SCO3578 Ion-transporting ATPase in Streptomyces coelicolor [Q9XA35]

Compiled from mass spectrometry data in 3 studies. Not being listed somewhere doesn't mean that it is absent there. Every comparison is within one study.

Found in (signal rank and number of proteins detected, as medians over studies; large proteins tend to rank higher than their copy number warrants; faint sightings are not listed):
  cultured cells — #990 of 1900 (2 studies, 680 to 1300)

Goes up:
  strain 2H1I vs wild type [Streptomyces coelicolor colonies grown on SFM agar]: 2.1x (n=3)
  atrA overexpression vs empty vector, both in scbA deletion strain, 27 h [Streptomyces coelicolor A3(2) scbA deletion strains grown on solid 79NG medium]: 1.7x (n=3)